His-Met

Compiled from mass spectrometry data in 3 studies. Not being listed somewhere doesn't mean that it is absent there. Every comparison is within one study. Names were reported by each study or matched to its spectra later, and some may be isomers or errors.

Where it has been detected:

A549 cells (Homo sapiens): 1 study
A549 cells (Homo sapiens with Rickettsia parkeri): 1 study
cecal contents (Mus musculus): 1 study
cecal contents (Mus musculus with Eggerthella lenta): 1 study
large intestine contents (Mus musculus): 1 study
large intestine contents (Mus musculus with Eggerthella lenta): 1 study
small intestine contents (Mus musculus): 1 study
small intestine contents (Mus musculus with Eggerthella lenta): 1 study
small intestine lumen (microbial community with Homo sapiens): 1 study
stool (microbial community with Homo sapiens): 1 study